## NDST1 [Heparan sulfate]-glucosamine N-sulfotransferase, Gallus gallus

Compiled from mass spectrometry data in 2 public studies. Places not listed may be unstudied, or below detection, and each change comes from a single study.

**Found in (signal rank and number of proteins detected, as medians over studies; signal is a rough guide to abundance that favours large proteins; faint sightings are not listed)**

liver	rank 3000 of 5300 (1 study)

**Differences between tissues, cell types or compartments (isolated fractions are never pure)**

Gallus gallus embryo cells; migrasomes (collagen) vs cell body: 2.8× higher (n=3)
Gallus gallus embryo cells; migrasomes (trypsin) vs cell body: 2.2× higher (n=2)